Pre-mRNA-splicing factor RBM22 (rbm-22) in Caenorhabditis elegans

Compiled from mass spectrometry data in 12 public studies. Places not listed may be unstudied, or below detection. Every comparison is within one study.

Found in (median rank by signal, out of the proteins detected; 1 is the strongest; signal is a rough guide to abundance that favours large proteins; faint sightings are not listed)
gonad: #1100 of 2500 (1 study)
whole organism: #2100 of 4500 (5 studies, 1500 to 2500)
whole animal: #2500 of 5000 (3 studies, 2000 to 2500)
young adult: #2900 of 5200 (2 studies, 2600 to 3300)

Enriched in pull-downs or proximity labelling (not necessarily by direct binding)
anti-GFP nanobody pull-downs from embryo extracts of C. elegans expressing GFP-3xFLAG-CMTR-1; GFP-CMTR-1 pull-down vs control beads: 17× (n=4)
oligo(dT) pull-downs from young adult wild-type Caenorhabditis elegans worms; UV-crosslinked vs non-crosslinked oligo(dT) capture, wild type: 38× (n=2)
oligo(dT) pull-downs from young adult vhl-1(ok161) mutant Caenorhabditis elegans worms; UV-crosslinked vs non-crosslinked oligo(dT) capture, vhl-1(ok161) mutant: 21× (n=2)

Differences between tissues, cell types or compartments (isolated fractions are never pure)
Caenorhabditis elegans; gonad vs intestine, tissue pooled from five worms: 12× higher (n=4)